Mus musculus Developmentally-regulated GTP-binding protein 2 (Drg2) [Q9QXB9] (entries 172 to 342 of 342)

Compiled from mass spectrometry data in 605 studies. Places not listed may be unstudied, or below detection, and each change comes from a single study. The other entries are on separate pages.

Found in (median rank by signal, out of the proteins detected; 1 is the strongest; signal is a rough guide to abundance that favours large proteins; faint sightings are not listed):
frontal cortex; no. 2000 of 5400 (2 studies, 1600 to 2400)
hippocampal slice culture; no. 1200 of 1800 (1 study)
blood myeloid cells; no. 2100 of 6000 (1 study)
astrocytes; no. 2300 of 6800 (2 studies, 1500 to 3100)
mini-oocytes; no. 2100 of 6000 (1 study)
muscle satellite cells; no. 1400 of 2700 (1 study)
thoracic aorta; no. 2500 of 7900 (1 study)
hypothalamus; no. 2200 of 6000 (7 studies, 440 to 2600)
bone marrow neutrophils; no. 1800 of 4000 (3 studies, 1600 to 2000)
gonadal white adipocytes; no. 2500 of 7600 (1 study)
muscle-tendon junction; no. 1700 of 3400 (1 study)
Pfa1 embryonic fibroblasts; no. 1200 of 1900 (1 study)
lens fiber cells; no. 1400 of 2300 (1 study)
Hoxb8-derived macrophages; no. 2000 of 5100 (2 studies, 1700 to 2400)
cerebral cortex; no. 2000 of 5000 (13 studies, middle half 1700 to 2100)
liver; no. 2100 of 5300 (63 studies, middle half 1800 to 2300)
muscle; no. 1700 of 3500 (2 studies)
microglia; no. 2300 of 6100 (8 studies, middle half 2100 to 2700)
lung; no. 2300 of 6300 (13 studies, middle half 1900 to 2400)
forebrain; no. 2500 of 7600 (1 study)
lineage-negative bone marrow cells; no. 1800 of 4000 (1 study)
subcutaneous adipose tissue; no. 2700 of 8700 (1 study)
testis; no. 2300 of 5900 (7 studies, 740 to 5800)
cultured hippocampal neurons; no. 2000 of 4400 (1 study)
submandibular gland; no. 1800 of 3900 (1 study)
induced regulatory T cells; no. 1800 of 3800 (1 study)
aorta; no. 2000 of 4400 (3 studies, 1800 to 2800)
diaphragm; no. 2300 of 6100 (1 study)
TtT/GF cells; no. 1300 of 2000 (1 study)
retina; no. 2100 of 4800 (7 studies, 1200 to 2500)
large intestine; no. 2600 of 7300 (1 study)
mast cells; no. 2400 of 6600 (1 study)
neural stem cells; no. 1900 of 4000 (3 studies, 1600 to 2600)
distal colon; no. 2400 of 6000 (1 study)
visceral adipose tissue; no. 2900 of 8700 (1 study)
peritoneal mast cells; no. 2100 of 4700 (1 study)
cortical thymic epithelial cells; no. 1700 of 2900 (1 study)
proximal colon; no. 2400 of 5900 (1 study)
Hoxb8 progenitor cells; no. 2100 of 4800 (1 study)
forepaw; no. 1800 of 3500 (1 study)
colon; no. 2100 of 4400 (8 studies, middle half 1800 to 2300)
Hoxb8-FL cells; no. 1600 of 2600 (1 study)
KP-1 cells; no. 1900 of 3600 (1 study)
3T3-L1 adipocytes; no. 1700 of 3000 (1 study)
peritoneal macrophages; no. 2600 of 6800 (1 study)
CGR8 cells; no. 2500 of 6000 (1 study)
pancreatic cancer cells; no. 2700 of 7100 (1 study)
oocytes; no. 2000 of 3900 (3 studies, 1100 to 2500)
marginal zone B cells; no. 2300 of 4900 (1 study)
skeletal muscle; no. 2000 of 3800 (8 studies, middle half 1600 to 2300)
splenic marginal zone B cells; no. 2300 of 4900 (1 study)
left ventricle; no. 2300 of 4800 (5 studies, 880 to 3000)
cardiomyocytes; no. 2500 of 5800 (2 studies, 2200 to 2800)
adipose tissue; no. 2700 of 6500 (1 study)
peritoneal exudate cells; no. 2300 of 4700 (1 study)
ileum; no. 2600 of 6100 (1 study)
gastrocnemius muscle; no. 2000 of 3800 (4 studies, 1600 to 2300)
heart; no. 2300 of 4600 (19 studies, middle half 1800 to 2700)
hippocampal CA pyramidal cell layer; no. 2100 of 3800 (1 study)
intestine; no. 2900 of 7600 (3 studies, 1200 to 3700)
reprogrammed hepatocytes; no. 2100 of 3800 (1 study)
Y1 cells; no. 2000 of 3400 (1 study)
epididymal white adipose tissue; no. 2500 of 5500 (4 studies, 1800 to 3000)
colon (Mus musculus with Citrobacter rodentium); no. 2300 of 4700 (1 study)
primary hepatocytes; no. 2400 of 4900 (2 studies, 2100 to 2700)
liver endothelial cells; no. 2200 of 4100 (1 study)
lung neutrophils; no. 2200 of 4000 (2 studies, 2000 to 2400)
Paneth cells (Mus musculus with Salmonella enterica); no. 2300 of 4600 (1 study)
tendon; no. 2100 of 3600 (1 study)
spermatogonia; no. 2700 of 5900 (2 studies, 2500 to 2800)
rectus femoris muscle; no. 1800 of 2700 (1 study)
sublingual gland; no. 2200 of 3900 (1 study)
colon epithelial cells; no. 2900 of 6800 (3 studies, 1100 to 3200)
alveolar macrophages; no. 2200 of 4000 (1 study)
dentate gyrus granule cell layer; no. 2200 of 3700 (1 study)
circle of Willis; no. 2200 of 4000 (1 study)
jejunum; no. 2600 of 5400 (3 studies, 2100 to 2900)
Paneth cells; no. 2400 of 4600 (1 study)
spermatocytes; no. 3000 of 7000 (1 study)
quadriceps muscle; no. 2400 of 4700 (2 studies, 2100 to 2800)
lymph node fibroblastic reticular cells; no. 1900 of 2800 (1 study)
cortex; no. 2700 of 5400 (2 studies, 2100 to 3200)
glomerulus; no. 2300 of 4200 (5 studies, 300 to 3000)
ventral tegmental area; no. 2100 of 3200 (1 study)
splenic red pulp macrophages; no. 3000 of 6400 (1 study)
intestinal epithelial cells; no. 3200 of 7300 (1 study)
sperm; no. 2500 of 4600 (2 studies, 2000 to 3100)
prostate; no. 2100 of 3100 (2 studies, 2000 to 2200)
small intestine epithelium; no. 2500 of 4200 (2 studies, 2400 to 2500)
back skin; no. 2300 of 3600 (1 study)
round spermatids; no. 3000 of 6100 (2 studies, 2700 to 3300)
preCFU-E bone marrow progenitors; no. 2600 of 4400 (1 study)
preMegE bone marrow progenitors; no. 2500 of 4200 (1 study)
granulosa cells; no. 2200 of 3200 (1 study)
cortical GFP-negative cells; no. 2700 of 4700 (1 study)
forearm bone; no. 3300 of 6400 (1 study)
mesangial cells; no. 2400 of 3500 (1 study)
kidney medullary cells; no. 2700 of 4200 (1 study)
cecum; no. 2700 of 4200 (1 study)
glomerular endothelial cells; no. 2600 of 4000 (1 study)
calvaria; no. 2900 of 4600 (1 study)
dentate gyrus; no. 3000 of 4700 (1 study)
brain endothelial cells; no. 3500 of 5500 (3 studies, 1900 to 3700)
femur; no. 3800 of 6200 (1 study)
pelvis; no. 4000 of 6100 (1 study)

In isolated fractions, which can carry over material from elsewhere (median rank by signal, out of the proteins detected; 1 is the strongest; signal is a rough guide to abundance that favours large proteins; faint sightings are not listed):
brain microvessels, microvascular fragments; no. 800 of 9100 (1 study)
C2C12 cells, cytoplasm; no. 820 of 6900 (1 study)
small intestinal epithelial cells, cytosol; no. 700 of 4900 (1 study)
bone marrow, cytoplasm; no. 870 of 7300 (1 study)
hepatic stellate cells, cytosol; no. 680 of 3100 (1 study)
mesothelial cells, cytosol; no. 820 of 4200 (1 study)
hippocampus, cytosol; no. 1200 of 7800 (1 study)
gastrocnemius muscle, soluble fraction; no. 920 of 4300 (1 study)
cerebral cortex, cytosol; no. 1400 of 8200 (1 study)
cortical neuron neurites, neurites; no. 1100 of 4500 (1 study)
striatum, synaptosomes; no. 1400 of 7800 (1 study)
MH-S cells, extracellular vesicles; no. 1100 of 4300 (1 study)
hippocampus, synaptosomes; no. 1200 of 4800 (1 study)
stem cells, chromatin; no. 1100 of 4300 (1 study)
cerebral cortex, synaptosomes; no. 1200 of 4800 (1 study)
cerebral cortex, synaptoneurosomes; no. 1600 of 8600 (1 study)
cortical neuron soma, soma; no. 1500 of 5800 (1 study)
embryonic stem cells, chromatin; no. 1900 of 7900 (1 study)
bone marrow, membranes; no. 2600 of 8900 (1 study)

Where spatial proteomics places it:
cytosol; E14TG2a cells
cytoplasm; liver

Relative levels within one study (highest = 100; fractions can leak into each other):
morula 100, blastocyst 98, 8-cell embryo 77, 4-cell embryo 40, down to late 1-cell embryo 33
BV-2 cells 100, cultured microglia 87, microglia 45
brain 100, bone marrow 68, spleen 67, stomach 66, down to heart 29
fractions of neural stem cells: cytosol 100, whole 59, nucleus 14
fractions of 4T1 cells: large extracellular vesicles 100, blebbisomes 83, small extracellular vesicles 71, 2800 g pellet 28, down to motile vesicles 24

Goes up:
mouse oocytes and preimplantation embryos; 8-cell embryo vs 4-cell embryo: 1.9-fold (n=3)
secreted proteins in concentrated culture supernatant of mouse 9091 pancreatic cancer cells; trametinib plus nintedanib (3 days) vs untreated: 1.6-fold (n=3)
primary B cells from mouse lymph nodes, activated in culture; LPS + IL-4 stimulation vs naive: 2-fold (n=3)
primary B cells from mouse lymph nodes; activated vs naive: 2.8-fold (n=3)
CD19+ B cells sorted from lymph nodes of adult C57BL/6 mice; LPS and IL-4 (24 h) vs naive: 1.8-fold (n=3)
B cells purified from lymph nodes of adult C57BL/6 mice; anti-CD40 (40 h) vs naive: 1.6-fold (n=3)
B cells purified from lymph nodes of adult C57BL/6 mice; anti-CD40 + IL-4 (40 h) vs naive: 2.2-fold (n=3)
B cells purified from lymph nodes of adult C57BL/6 mice; anti-IgM (40 h) vs naive: 2.7-fold (n=3)
B cells purified from lymph nodes of adult C57BL/6 mice; anti-IgM + anti-CD40 (40 h) vs naive: 3.2-fold (n=3); this study has 2 more such comparisons
blastocysts from C57BL/6J female x PWK/PhJ male mice, cultured in vitro from 8-cell embryos vs full-grown oocytes of C57BL/6J female mice; blastocyst vs full-grown oocyte: 1.9-fold (n=2)
CD8+ T cells from wild-type mice; CD3/CD28 stimulation for 48 h vs not stimulated, Foxk1 knockout: 2-fold (n=4)
mouse embryonic fibroblasts and early iPSC colonies during reprogramming with Yamanaka factors; day 3 vs day 0 of reprogramming, CYLD-deficient: 2.3-fold (n=3)
heart tissue of mice; heterozygous Chchd10 mutant knock-in vs wild type: 1.4-fold (n=4)
mouse kidney medullary (KM) cells; ethanol vs untreated, in wild-type cells: 2.6-fold (n=3)
quiescent primary lung fibroblasts from mice, grown to confluence in culture; 32 °C vs 37 °C, both in 350 mOsm/l medium: 1.4-fold (n=2)
naive CD4+ T cells purified from spleens of mice; 24 h activation with anti-CD3/CD28 vs resting, young mice: 1.8-fold (n=3)
mouse NIH-3T3 fibroblasts; valinomycin vs vehicle: 2-fold (n=3)
primary hepatocytes isolated from liver of adult male C57BL/6NTac mice and 2D-cultured vs liver of adult male C57BL/6NTac mice; 24 h 2D culture of primary hepatocytes vs whole liver: 2.7-fold (n=8)

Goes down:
EpCAM+ colonic epithelial cells sorted from distal colon of C57BL/6 mice; CRM12 C. rodentium-attached cells (6 dpi) vs uninfected: 1.3-fold (n=3)
neutrophils differentiated from mouse Hoxb8 cells for 4 days vs mouse Hoxb8 cell-derived progenitors, before differentiation; day 4 neutrophils vs day 0 progenitors, control cells: 1.8-fold (n=3)
extracellular vesicles from J774 mouse macrophage cultures; Coxiella burnetii infection vs uninfected: 1.5-fold
matrix vesicles isolated from extracellular matrix of MC3T3-E1 mouse osteoblast cultures; day 21 vs day 7 of osteogenic differentiation: 1.8-fold (n=3)
sorted male germ cells from mouse testis; zygotene vs leptotene spermatocytes: 1.6-fold (n=3)

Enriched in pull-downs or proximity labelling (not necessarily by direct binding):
streptavidin pull-downs from L3-L5 dorsal root ganglia of adult mice fed biotin water; Advillin-Cre TurboID vs Cre-negative control, both given biotin water: 4.9-fold (n=8)
streptavidin pull-downs from medial forebrain bundle of adult mice with APEX2 expressed in dopaminergic neurons; APEX2 labeling vs APEX2-negative control: quantified only in MFB APEX2 (n=4)
streptavidin pull-downs from plantar paw skin of adult mice fed biotin water; Advillin-Cre TurboID vs Cre-negative control, both given biotin water: 2-fold (n=9)

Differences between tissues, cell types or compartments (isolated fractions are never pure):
extracellular vesicles from mouse 4T1 breast cancer cells; MoVes vs small EVs: 2.6-fold lower (n=3)
extracellular vesicles from mouse 4T1 breast cancer cells; MoVes vs large EVs: 4.7-fold lower (n=3)
Mus musculus; brain capillary fraction vs whole brain lysate: 6.2-fold lower (n=4)
Mus musculus; isolated brain endothelial cells vs full brain tissue: 1.9-fold lower (n=4)
fractions of E14 mouse embryonic stem cells; nuclear extract vs cytosolic fraction: 4.6-fold lower (n=2)
Mus musculus; kidney vs brain: 1.5-fold lower (n=2)
Mus musculus nuclear extract; kidney vs liver, ZT7: 1.8-fold lower (n=3)
heart tissue of mice; left atrium vs left ventricle: 3-fold higher (n=3)
Mus musculus; liver vs brain: 1.4-fold lower (n=2)
Mus musculus nuclear extract; lung vs liver, ZT7: 1.8-fold lower (n=3)
mouse neural stem cells; nucleus vs whole cell input: 4-fold lower (n=4)
mouse neural stem cells; nucleus vs cytosol: 7.1-fold lower (n=4)
Mus musculus T-cell blasts; TIS vs parental cell lysate: 3.5-fold lower (n=3)